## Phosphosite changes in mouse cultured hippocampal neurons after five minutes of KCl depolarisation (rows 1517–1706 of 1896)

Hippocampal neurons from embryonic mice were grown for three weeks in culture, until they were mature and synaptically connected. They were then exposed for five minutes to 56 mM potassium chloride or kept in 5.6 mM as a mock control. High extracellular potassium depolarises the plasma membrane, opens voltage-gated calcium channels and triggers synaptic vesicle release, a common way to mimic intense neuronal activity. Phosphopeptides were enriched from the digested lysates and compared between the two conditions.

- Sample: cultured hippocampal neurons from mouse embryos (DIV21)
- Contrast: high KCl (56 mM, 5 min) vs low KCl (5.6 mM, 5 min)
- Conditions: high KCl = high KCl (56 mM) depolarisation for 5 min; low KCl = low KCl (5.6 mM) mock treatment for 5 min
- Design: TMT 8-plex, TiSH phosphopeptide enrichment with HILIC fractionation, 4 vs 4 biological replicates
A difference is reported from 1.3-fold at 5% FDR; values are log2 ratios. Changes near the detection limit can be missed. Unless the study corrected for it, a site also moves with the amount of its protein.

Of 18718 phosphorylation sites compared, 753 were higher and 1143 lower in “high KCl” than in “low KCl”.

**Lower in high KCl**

| Gene | Residue | Accession | Protein name | Log2 ratio | Same direction in |
| --- | --- | --- | --- | --- | --- |
| Dlg3 | S386 | P70175 | Disks large homolog 3 | -0.7 | 4/4 |
| C2cd2l | S662 | Q80X80 | Phospholipid transfer protein C2CD2L | -0.7 | 4/4 |
| Cracdl | S185 | E9Q3M9 | Capping protein inhibiting regulator of actin like | -0.7 | 4/4 |
| Nbea | S2128 | Q9EPN1 | Neurobeachin | -0.7 | 4/4 |
| Cnksr2 | S473 | Q80YA9 | Connector enhancer of kinase suppressor of ras 2 | -0.7 | 4/4 |
| Prrc2c | S189 | Q3TLH4 | Protein PRRC2C | -0.7 | 4/4 |
| Inpp5j | S266 | P59644 | Phosphatidylinositol 4,5-bisphosphate 5-phosphatase A | -0.7 | 4/4 |
| Pclo | S4784 | Q9QYX7 | Protein piccolo | -0.7 | 4/4 |
| Add2 | S530 | Q9QYB8 | Beta-adducin | -0.7 | 4/4 |
| Mef2c | S222 | Q8CFN5 | Myocyte-specific enhancer factor 2C | -0.7 | 4/4 |
| Ablim1 | S723 | Q8K4G5 | Actin-binding LIM protein 1 | -0.7 | 4/4 |
| Eif4g3 | S164 | Q80XI3 | Eukaryotic translation initiation factor 4 gamma 3 | -0.7 | 4/4 |
| Dlgap4 | T121 | B1AZP2 | Disks large-associated protein 4 | -0.7 | 4/4 |
| Cracdl | S305 | E9Q3M9 | Capping protein inhibiting regulator of actin like | -0.7 | 4/4 |
| Prag1 | S720 | Q571I4 | Inactive tyrosine-protein kinase PRAG1 | -0.7 | 4/4 |
| 2310035C23Rik | S398 | A0A087WSS1 | LisH domain and HEAT repeat-containing protein KIAA1468 | -0.7 | 4/4 |
| Bsn | S3457 | O88737 | Protein bassoon | -0.7 | 4/4 |
| Syn1 | S553 | O88935 | Synapsin-1 | -0.7 | 4/4 |
| Robo2 | T1243 | Q7TPD3 | Roundabout homolog 2 | -0.7 | 4/4 |
| Map2 | S1456 | P20357 | Microtubule-associated protein 2 | -0.7 | 4/4 |
| Pde4b | T41 | Q8VBU5 | Phosphodiesterase | -0.7 | 4/4 |
| Bltp3b | S418 | A2RSJ4 | Bridge-like lipid transfer protein family member 3B | -0.7 | 4/4 |
| Anks1b | T1095 | Q8BIZ1 | Ankyrin repeat and sterile alpha motif domain-containing protein 1B | -0.7 | 4/4 |
| Akap10 | S187 | O88845 | A-kinase anchor protein 10, mitochondrial | -0.7 | 4/4 |
| Sorbs1 | S707 | Q62417 | Sorbin and SH3 domain-containing protein 1 | -0.7 | 4/4 |
| Pdxdc1 | T684 | Q99K01 | Pyridoxal-dependent decarboxylase domain-containing protein 1 | -0.7 | 4/4 |
| Ablim2 | S357 | Q8BL65 | Actin-binding LIM protein 2 | -0.7 | 4/4 |
| Vcpip1 | T760 | Q8CDG3 | Deubiquitinating protein VCIP135 | -0.7 | 4/4 |
| Gprin1 | T503 | Q3UNH4 | G protein-regulated inducer of neurite outgrowth 1 | -0.7 | 4/4 |
| Pclo | S769 | Q9QYX7 | Protein piccolo | -0.7 | 4/4 |
| Abl2 | T755 | Q4JIM5 | Non-specific protein-tyrosine kinase | -0.7 | 4/4 |
| Synrg | S974 | Q5SV85 | Synergin gamma | -0.7 | 4/4 |
| Dnm1l | S616 | Q8K1M6 | Dynamin-1-like protein | -0.7 | 4/4 |
| Phactr1 | S149 | Q2M3X8 | Phosphatase and actin regulator 1 | -0.7 | 4/4 |
| Trio | S2458 | Q0KL02 | Triple functional domain protein | -0.6 | 4/4 |
| Dync1li1 | S398 | Q8R1Q8 | Cytoplasmic dynein 1 light intermediate chain 1 | -0.6 | 4/4 |
| Phyhipl | S11 | Q8BGT8 | Phytanoyl-CoA hydroxylase-interacting protein-like | -0.6 | 4/4 |
| Hectd1 | T1582 | Q69ZR2 | E3 ubiquitin-protein ligase HECTD1 | -0.6 | 4/4 |
| Prrc2b | S555 | Q7TPM1 | Protein PRRC2B | -0.6 | 4/4 |
| Cdkl5 | S529 | Q3UTQ8 | Cyclin-dependent kinase-like 5 | -0.6 | 4/4 |
| Prickle2 | S741 | Q80Y24 | Prickle-like protein 2 | -0.6 | 4/4 |
| Stk39 | S383 | Q9Z1W9 | STE20/SPS1-related proline-alanine-rich protein kinase | -0.6 | 4/4 |
| Fryl | S842 | A0A0J9YUH4 | FRY like transcription coactivator | -0.6 | 4/4 |
| Gria2 | T868 | P23819 | Glutamate receptor 2 | -0.6 | 4/4 |
| Gramd1b | S30 | Q80TI0 | Protein Aster-B | -0.6 | 4/4 |
| Slc6a17 | T700 | Q8BJI1 | Sodium-dependent neutral amino acid transporter SLC6A17 | -0.6 | 4/4 |
| Efnb1 | T283 | P52795 | Ephrin-B1 | -0.6 | 4/4 |
| Usp31 | S872 | E9Q6Y8 | Ubiquitin carboxyl-terminal hydrolase | -0.6 | 4/4 |
| Pcdh19 | S894 | Q80TF3 | Protocadherin-19 | -0.6 | 4/4 |
| Bcas3 | S570 | Q8CCN5 | Breast carcinoma-amplified sequence 3 homolog | -0.6 | 4/4 |
| Map4k4 | S561 | P97820 | Mitogen-activated protein kinase kinase kinase kinase 4 | -0.6 | 4/4 |
| Deptor | S265 | Q570Y9 | DEP domain-containing mTOR-interacting protein | -0.6 | 4/4 |
| Atxn2 | S585 | O70305 | Ataxin-2 | -0.6 | 4/4 |
| Farp1 | S433 | F8VPU2 | FERM, ARHGEF and pleckstrin domain-containing protein 1 | -0.6 | 4/4 |
| Pacs1 | T502 | Q8K212 | Phosphofurin acidic cluster sorting protein 1 | -0.6 | 4/4 |
| Dlgap2 | T376 | Q8BJ42 | Disks large-associated protein 2 | -0.6 | 4/4 |
| Rims2 | S965 | Q9EQZ7 | Regulating synaptic membrane exocytosis protein 2 | -0.6 | 4/4 |
| Sbf1 | S1228 | Q6ZPE2 | Myotubularin-related protein 5 | -0.6 | 4/4 |
| Add2 | S532 | Q9QYB8 | Beta-adducin | -0.6 | 4/4 |
| Wnk2 | T1802 | Q3UH66 | Serine/threonine-protein kinase WNK2 | -0.6 | 4/4 |
| Srgap2 | S1013 | Q91Z67 | SLIT-ROBO Rho GTPase-activating protein 2 | -0.6 | 4/4 |
| Tulp4 | S565 | Q9JIL5 | Tubby-related protein 4 | -0.6 | 4/4 |
| Syn1 | S684 | O88935 | Synapsin-1 | -0.6 | 4/4 |
| Dlgap1 | S973 | Q9D415 | Disks large-associated protein 1 | -0.6 | 4/4 |
| Klhl24 | S19 | Q8BRG6 | Kelch-like protein 24 | -0.6 | 4/4 |
| Astn1 | S379 | Q61137 | Astrotactin-1 | -0.6 | 4/4 |
| Sipa1l1 | S1412 | Q8C0T5 | Signal-induced proliferation-associated 1-like protein 1 | -0.6 | 4/4 |
| Abr | T74 | Q5SSL4 | Active breakpoint cluster region-related protein | -0.6 | 4/4 |
| Mark2 | T447 | Q05512 | Serine/threonine-protein kinase MARK2 | -0.6 | 4/4 |
| Dclk2 | S346 | Q6PGN3 | Serine/threonine-protein kinase DCLK2 | -0.6 | 4/4 |
| Nedd4l | S477 | Q8CFI0 | E3 ubiquitin-protein ligase NEDD4-like | -0.6 | 4/4 |
| Cadps2 | S61 | Q8BYR5 | Calcium-dependent secretion activator 2 | -0.6 | 4/4 |
| Dync1li2 | T376 | Q6PDL0 | Cytoplasmic dynein 1 light intermediate chain 2 | -0.6 | 4/4 |
| Arfgef3 | S593 | Q3UGY8 | Brefeldin A-inhibited guanine nucleotide-exchange protein 3 | -0.6 | 4/4 |
| Epb4.1l1 | T1362 | E9PV14 | Band 4.1-like protein 1 | -0.6 | 4/4 |
| Dab2ip | S745 | Q3UHC7 | Disabled homolog 2-interacting protein | -0.6 | 4/4 |
| Dab2ip | S747 | Q3UHC7 | Disabled homolog 2-interacting protein | -0.6 | 4/4 |
| Farp1 | T34 | F8VPU2 | FERM, ARHGEF and pleckstrin domain-containing protein 1 | -0.6 | 4/4 |
| Plppr2 | S330 | Q8VCY8 | Phospholipid phosphatase-related protein type 2 | -0.6 | 4/4 |
| Arhgap44 | S636 | Q5SSM3 | Rho GTPase-activating protein 44 | -0.6 | 4/4 |
| Sorbs1 | S554 | Q62417 | Sorbin and SH3 domain-containing protein 1 | -0.6 | 4/4 |
| Nphp4 | S475 | P59240 | Nephrocystin-4 | -0.6 | 4/4 |
| Cacna1c | S1742 | Q01815 | Voltage-dependent L-type calcium channel subunit alpha-1C | -0.6 | 4/4 |
| Efnb1 | S286 | P52795 | Ephrin-B1 | -0.6 | 4/4 |
| Ccdc88a | S1653 | Q5SNZ0 | Girdin | -0.6 | 4/4 |
| Mllt4 | T551 | E9Q852 | Afadin | -0.6 | 4/4 |
| Syngap1 | T913 | F6SEU4 | Ras/Rap GTPase-activating protein SynGAP | -0.6 | 4/4 |
| Sbf2 | S1212 | E9PXF8 | SET binding factor 2 | -0.6 | 4/4 |
| Brsk1 | S456 | Q5RJI5 | Serine/threonine-protein kinase BRSK1 | -0.6 | 4/4 |
| Dscam | T1655 | Q9ERC8 | Cell adhesion molecule DSCAM | -0.6 | 4/4 |
| Fry | S2515 | E9Q8I9 | Protein furry homolog | -0.6 | 4/4 |
| Nsmf | S294 | Q99NF2 | NMDA receptor synaptonuclear signaling and neuronal migration factor | -0.6 | 4/4 |
| Larp6 | S451 | Q8BN59 | La-related protein 6 | -0.6 | 4/4 |
| Snx15 | S227 | Q91WE1 | Sorting nexin-15 | -0.6 | 4/4 |
| Stim2 | S523 | P83093 | Stromal interaction molecule 2 | -0.6 | 4/4 |
| Adgrl1 | T1167 | Q80TR1 | Latrophilin-1 | -0.6 | 4/4 |
| Ppp1r12b | S472 | Q8BG95 | Protein phosphatase 1 regulatory subunit | -0.6 | 4/4 |
| Fxr1 | S602 | Q61584 | Fragile X mental retardation syndrome-related protein 1 | -0.6 | 4/4 |
| Slc12a6 | S32 | Q924N4 | Solute carrier family 12 member 6 | -0.6 | 4/4 |
| Sorbs1 | S96 | Q62417 | Sorbin and SH3 domain-containing protein 1 | -0.6 | 4/4 |
| Chrm1 | S322 | P12657 | Muscarinic acetylcholine receptor M1 | -0.6 | 4/4 |
| Cep170b | S819 | Q80U49 | Centrosomal protein of 170 kDa protein B | -0.6 | 4/4 |
| Fzd3 | S535 | Q61086 | Frizzled-3 | -0.6 | 4/4 |
| Cspg5 | S541 | Q71M36 | Chondroitin sulfate proteoglycan 5 | -0.6 | 4/4 |
| Frmd5 | S363 | Q6P5H6 | FERM domain-containing protein 5 | -0.6 | 4/4 |
| Cacna1e | T1006 | Q61290 | Voltage-dependent R-type calcium channel subunit alpha-1E | -0.6 | 4/4 |
| Atg2b | S255 | Q80XK6 | Autophagy-related protein 2 homolog B | -0.6 | 4/4 |
| Camkv | T430 | Q3UHL1 | CaM kinase-like vesicle-associated protein | -0.6 | 4/4 |
| Grm5 | S1202 | Q3UVX5 | Metabotropic glutamate receptor 5 | -0.6 | 4/4 |
| Ppp1r9b | S192 | Q6R891 | Neurabin-2 | -0.6 | 4/4 |
| 2310035C23Rik | S403 | A0A087WSS1 | LisH domain and HEAT repeat-containing protein KIAA1468 | -0.6 | 4/4 |
| Inpp5j | S69 | P59644 | Phosphatidylinositol 4,5-bisphosphate 5-phosphatase A | -0.6 | 4/4 |
| Shisa9 | S337 | Q9CZN4 | Protein shisa-9 | -0.6 | 4/4 |
| Tsc2 | S1421 | Q61037 | Tuberin | -0.6 | 4/4 |
| Ccny | T75 | Q8BGU5 | Cyclin-Y | -0.6 | 4/4 |
| Unc79 | S1596 | Q0KK59 | Protein unc-79 homolog | -0.6 | 4/4 |
| Osbpl8 | S99 | B9EJ86 | Oxysterol-binding protein-related protein 8 | -0.6 | 4/4 |
| Camsap2 | S836 | Q8C1B1 | Calmodulin-regulated spectrin-associated protein 2 | -0.6 | 4/4 |
| Kcnq2 | S703 | Q9Z351 | Potassium voltage-gated channel subfamily KQT member 2 | -0.6 | 4/4 |
| Cdkl5 | S720 | Q3UTQ8 | Cyclin-dependent kinase-like 5 | -0.6 | 4/4 |
| Asap1 | S1045 | Q9QWY8 | Arf-GAP with SH3 domain, ANK repeat and PH domain-containing protein 1 | -0.6 | 4/4 |
| Sorbs1 | S722 | Q62417 | Sorbin and SH3 domain-containing protein 1 | -0.6 | 4/4 |
| Myt1l | T372 | P97500 | Myelin transcription factor 1-like protein | -0.6 | 4/4 |
| Adgrl3 | S1449 | Q80TS3 | Latrophilin-3 | -0.6 | 4/4 |
| Fkbp15 | S1190 | Q6P9Q6 | FK506-binding protein 15 | -0.6 | 4/4 |
| Arhgap39 | T685 | P59281 | Rho GTPase-activating protein 39 | -0.6 | 4/4 |
| Mllt4 | S1260 | E9Q852 | Afadin | -0.6 | 4/4 |
| Ctnnd2 | T275 | O35927 | Catenin delta-2 | -0.6 | 4/4 |
| Kazn | T337 | Q69ZS8 | Kazrin | -0.6 | 4/4 |
| Itsn2 | S217 | Q9Z0R6 | Intersectin-2 | -0.6 | 4/4 |
| Smap2 | S239 | Q7TN29 | Stromal membrane-associated protein 2 | -0.6 | 4/4 |
| Pdzd2 | S1867 | E9Q1M1 | PDZ domain-containing protein 2 | -0.6 | 4/4 |
| Speg | S554 | Q62407 | Striated muscle-specific serine/threonine-protein kinase | -0.6 | 4/4 |
| Pclo | S3582 | Q9QYX7 | Protein piccolo | -0.6 | 4/4 |
| Plekha5 | S417 | E9Q6H8 | Pleckstrin homology domain containing, family A member 5 | -0.6 | 4/4 |
| Plekha5 | S1020 | E9Q6H8 | Pleckstrin homology domain containing, family A member 5 | -0.6 | 4/4 |
| Cnksr2 | T809 | Q80YA9 | Connector enhancer of kinase suppressor of ras 2 | -0.6 | 4/4 |
| Map7d2 | S346 | A2AG50 | MAP7 domain-containing protein 2 | -0.6 | 4/4 |
| Larp1 | T762 | Q6ZQ58 | La-related protein 1 | -0.6 | 4/4 |
| Bsn | S3460 | O88737 | Protein bassoon | -0.6 | 4/4 |
| Cacna1e | S2073 | Q61290 | Voltage-dependent R-type calcium channel subunit alpha-1E | -0.6 | 4/4 |
| Disp2 | S1121 | Q8CIP5 | Protein dispatched homolog 2 | -0.6 | 4/4 |
| Epb41l3 | S107 | Q9WV92 | Band 4.1-like protein 3 | -0.6 | 4/4 |
| Adcy9 | S1292 | P51830 | Adenylate cyclase type 9 | -0.6 | 4/4 |
| Abl1 | S569 | P00520 | Tyrosine-protein kinase ABL1 | -0.6 | 4/4 |
| Ube2o | S1227 | Q6ZPJ3 | (E3-independent) E2 ubiquitin-conjugating enzyme UBE2O | -0.6 | 4/4 |
| Pdxdc1 | T691 | Q99K01 | Pyridoxal-dependent decarboxylase domain-containing protein 1 | -0.6 | 4/4 |
| Nedd4l | T331 | Q8CFI0 | E3 ubiquitin-protein ligase NEDD4-like | -0.6 | 4/4 |
| Kcnj3 | S385 | P63250 | G protein-activated inward rectifier potassium channel 1 | -0.6 | 4/4 |
| Atxn2l | S389 | Q7TQH0 | Ataxin-2-like protein | -0.6 | 4/4 |
| Keap1 | T43 | Q9Z2X8 | Kelch-like ECH-associated protein 1 | -0.6 | 4/4 |
| Sgip1 | T182 | Q8VD37 | SH3-containing GRB2-like protein 3-interacting protein 1 | -0.6 | 4/4 |
| Pclo | S1439 | Q9QYX7 | Protein piccolo | -0.6 | 4/4 |
| Spire1 | T351 | Q52KF3 | Protein spire homolog 1 | -0.6 | 4/4 |
| Larp1 | T765 | Q6ZQ58 | La-related protein 1 | -0.6 | 4/4 |
| Clasp2 | S531 | Q8BRT1 | CLIP-associating protein 2 | -0.6 | 4/4 |
| Chrm1 | S321 | P12657 | Muscarinic acetylcholine receptor M1 | -0.6 | 4/4 |
| Magi1 | S751 | Q6RHR9 | Membrane-associated guanylate kinase, WW and PDZ domain-containing protein 1 | -0.6 | 4/4 |
| Ranbp2 | S2113 | Q9ERU9 | E3 SUMO-protein ligase RanBP2 | -0.6 | 4/4 |
| Inpp5f | S936 | Q8CDA1 | Phosphatidylinositide phosphatase SAC2 | -0.6 | 4/4 |
| Pak6 | S328 | Q3ULB5 | Serine/threonine-protein kinase PAK 6 | -0.6 | 4/4 |
| Synj1 | S1160 | Q8CHC4 | Synaptojanin-1 | -0.6 | 4/4 |
| Larp1 | T759 | Q6ZQ58 | La-related protein 1 | -0.6 | 4/4 |
| Dlgap4 | T627 | B1AZP2 | Disks large-associated protein 4 | -0.6 | 4/4 |
| Map1a | S1747 | Q9QYR6 | Microtubule-associated protein 1A | -0.6 | 4/4 |
| Fchsd2 | S644 | Q3USJ8 | F-BAR and double SH3 domains protein 2 | -0.6 | 4/4 |
| Mark3 | S400 | Q03141 | MAP/microtubule affinity-regulating kinase 3 | -0.6 | 4/4 |
| Cnksr2 | S430 | Q80YA9 | Connector enhancer of kinase suppressor of ras 2 | -0.6 | 4/4 |
| Lppr4 | S550 | A0A0G2JGY9 | Lipid phosphate phosphatase-related protein type 4 | -0.6 | 4/4 |
| Ccdc88a | S1704 | Q5SNZ0 | Girdin | -0.6 | 4/4 |
| Nufip2 | S626 | Q5F2E7 | FMR1-interacting protein NUFIP2 | -0.6 | 4/4 |
| Pcnx3 | S1909 | Q8VI59 | Pecanex-like protein 3 | -0.6 | 4/4 |
| Pank2 | S56 | Q7M753 | Pantothenate kinase 2 | -0.6 | 4/4 |
| Taok1 | S965 | Q5F2E8 | Serine/threonine-protein kinase TAO1 | -0.6 | 4/4 |
| Shank3 | S373 | Q4ACU6 | SH3 and multiple ankyrin repeat domains protein 3 | -0.6 | 4/4 |
| Sptbn2 | S2199 | Q68FG2 | Spectrin beta chain | -0.6 | 4/4 |
| Ppp1r9b | T193 | Q6R891 | Neurabin-2 | -0.6 | 4/4 |
| Frmd4a | S679 | Q8BIE6 | FERM domain-containing protein 4A | -0.6 | 4/4 |
| Myo9a | S1583 | Q8C170 | Unconventional myosin-IXa | -0.6 | 4/4 |
| Slc12a6 | T1048 | Q924N4 | Solute carrier family 12 member 6 | -0.6 | 4/4 |
| Peak1 | S569 | Q69Z38 | Inactive tyrosine-protein kinase PEAK1 | -0.6 | 4/4 |
| Pde1b | S18 | Q01065 | Dual specificity calcium/calmodulin-dependent 3',5'-cyclic nucleotide phosphodiesterase 1B | -0.6 | 4/4 |
| Dock4 | S1726 | P59764 | Dedicator of cytokinesis protein 4 | -0.6 | 4/4 |
| Shisa7 | S405 | Q8C3Q5 | Protein shisa-7 | -0.6 | 4/4 |
| Prrc2b | T823 | Q7TPM1 | Protein PRRC2B | -0.6 | 4/4 |
| Itsn1 | S982 | Q9Z0R4 | Intersectin-1 | -0.6 | 4/4 |
| Gabra1 | T387 | P62812 | Gamma-aminobutyric acid receptor subunit alpha-1 | -0.6 | 4/4 |
| Sart1 | S84 | Q9Z315 | U4/U6.U5 tri-snRNP-associated protein 1 | -0.6 | 4/4 |
| Arhgap23 | S421 | Q69ZH9 | Rho GTPase-activating protein 23 | -0.6 | 4/4 |
| Kti12 | T187 | Q9D1R2 | Protein KTI12 homolog | -0.6 | 4/4 |